RPL20A, Large ribosomal subunit protein eL20A in Saccharomyces cerevisiae

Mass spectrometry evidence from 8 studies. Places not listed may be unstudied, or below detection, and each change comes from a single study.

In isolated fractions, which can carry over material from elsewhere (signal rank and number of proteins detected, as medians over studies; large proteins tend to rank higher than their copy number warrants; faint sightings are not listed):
  cultured cells, carbonate-washed membranes | no. 40 of 2900 (1 study)
  cultured cells, crude membranes | no. 46 of 3500 (1 study)
  cultured cells, ER membranes, Rtn1 immunoisolation | no. 300 of 2300 (1 study)
  cultured cells, vacuoles | no. 230 of 1200 (3 studies, 180 to 250)
  cultured cells, ER membranes, Elo3 immunoisolation | no. 320 of 2100 (1 study)

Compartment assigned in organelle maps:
  ribosome | yeast cells

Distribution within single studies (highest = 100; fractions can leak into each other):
  fractions of cultured cells: carbonate-washed membranes 100, crude membranes 90, whole 42, ER membranes, Rtn1 immunoisolation 30

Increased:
  Saccharomyces cerevisiae chemostat cultures at dilution rate 0.2 per hour | nitrogen limitation (C/N 50) vs carbon limitation | 1.9-fold (n=2)

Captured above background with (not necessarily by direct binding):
  TAP pull-downs from Saccharomyces cerevisiae BY4741 cells grown in YPD | Prp43-TAP pull-down vs untagged control pull-down | 3.9-fold (n=4)

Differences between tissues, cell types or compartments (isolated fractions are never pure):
  Saccharomyces cerevisiae cells expressing Elo3 bait grown in SCD complete medium | Elo3-isolated ER membranes vs whole cell lysate | 1.6-fold lower (n=3)
  Saccharomyces cerevisiae cells expressing Rtn1 bait grown in SCD complete medium | Rtn1-isolated ER membranes vs whole cell lysate | 1.5-fold lower (n=3)